Serine/threonine-protein phosphatase 4 regulatory subunit 2 (PSY4), Saccharomyces cerevisiae

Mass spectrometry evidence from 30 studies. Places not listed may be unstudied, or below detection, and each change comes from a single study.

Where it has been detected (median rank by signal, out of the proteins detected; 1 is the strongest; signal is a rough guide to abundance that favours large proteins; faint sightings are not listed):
• cultured cells | #2200 of 3700 (22 studies, middle half 1800 to 2500)

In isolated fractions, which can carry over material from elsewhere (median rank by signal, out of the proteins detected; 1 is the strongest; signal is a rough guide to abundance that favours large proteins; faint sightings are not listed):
• cultured cells, chromatin | #1100 of 4600 (1 study)

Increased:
• 42 °C for 30 min then recovery at 25 °C vs 25 °C [soluble fraction of Saccharomyces cerevisiae cultures]: 2.1-fold (n=3)

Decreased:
• 46 °C for 30 min vs 25 °C [soluble fraction of Saccharomyces cerevisiae cultures]: 4.1-fold (n=3)
• nitrogen limitation (C/N 30) vs carbon limitation [Saccharomyces cerevisiae chemostat cultures at dilution rate 0.2 per hour]: 1.7-fold (n=2)
• nitrogen limitation (C/N 50) vs carbon limitation [Saccharomyces cerevisiae chemostat cultures at dilution rate 0.2 per hour]: 2-fold (n=2)
• nitrogen limitation (C/N 115) vs carbon limitation [Saccharomyces cerevisiae chemostat cultures at dilution rate 0.2 per hour]: 2.2-fold (n=2)
• 42 °C for 60 min vs 25 °C, Hsf1-depleted Msn2/4-deleted cells [Saccharomyces cerevisiae cells]: 2.4-fold (n=3)
• 2 h glycerol at 37°C vs glucose, wild type [Saccharomyces cerevisiae BY4741 cells]: 1.6-fold (n=4)

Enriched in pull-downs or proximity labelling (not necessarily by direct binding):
• GFP-Sgt1 pull-down vs GFP alone, at 30 °C [anti-GFP pull-downs from Saccharomyces cerevisiae cells expressing GFP or GFP-Sgt1]: 2.9-fold (n=4)
• GFP-Sgt1 pull-down vs GFP alone, after heat shock at 42 °C for 30 min [anti-GFP pull-downs from Saccharomyces cerevisiae cells expressing GFP or GFP-Sgt1]: 2.4-fold (n=4)
• microcystin-LR beads (exponentially growing cells) vs empty beads [pull-downs from Saccharomyces cerevisiae cell lysates]: quantified only in MCLR exponential (n=3)
• Tom6 wild-type trap-peptide pull-down vs cysteine-blocked control beads [pull-downs with peptide-coupled SulfoLink beads from cytosolic fractions of Saccharomyces cerevisiae grown on glycerol medium]: quantified only in Tom6 wt peptide (n=3)
• Tom6 Pfa trap-peptide pull-down vs cysteine-blocked control beads [pull-downs with peptide-coupled SulfoLink beads from cytosolic fractions of Saccharomyces cerevisiae grown on glycerol medium]: quantified only in Tom6 Pfa peptide (n=3)

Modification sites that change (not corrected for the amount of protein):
• S413 phosphorylation (P38193): rapamycin for 1 h vs untreated, in npr1 deletion cells [Saccharomyces cerevisiae cells grown in synthetic dextrose complete medium]: 1.5-fold higher (n=3)
• S434 phosphorylation (P38193): 8 days of starvation vs exponential growth, both untreated [Saccharomyces cerevisiae cells grown in SD medium]: 4.7-fold lower (n=3)
• S434 phosphorylation (P38193): starvation vs exponential growth [Saccharomyces cerevisiae BY4741 cells]: 24-fold lower (n=2)
• T320 phosphorylation (P38193): nitrogen starvation vs exponential growth, wild type [Saccharomyces cerevisiae wild-type cells grown in synthetic dextrose complete medium]: 1.6-fold lower (n=6)